## cotl1 (Coactosin-like protein), Salmo salar [A0A1S3MNM7]

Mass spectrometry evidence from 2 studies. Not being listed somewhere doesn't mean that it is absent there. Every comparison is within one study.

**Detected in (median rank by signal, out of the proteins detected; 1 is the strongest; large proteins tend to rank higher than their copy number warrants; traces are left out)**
  telencephalon	#220 of 9700 (1 study)
  medulla oblongata	#250 of 9100 (1 study)
  optic tectum	#260 of 9400 (1 study)
  cerebellum	#370 of 9300 (1 study)
  pituitary gland	#390 of 9400 (1 study)
  skin mucus	#180 of 860 (1 study)